A0A5F9C312 – Aldo_ket_red domain-containing protein, Oryctolagus cuniculus

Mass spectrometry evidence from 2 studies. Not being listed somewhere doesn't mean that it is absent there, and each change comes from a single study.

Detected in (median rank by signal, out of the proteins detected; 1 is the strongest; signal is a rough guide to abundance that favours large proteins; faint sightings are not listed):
- heart left ventricle: rank 350 of 4300 (1 study)
- liver: rank 260 of 1100 (1 study)
- liver (Oryctolagus cuniculus with Rabbit haemorrhagic disease virus): rank 320 of 1200 (1 study)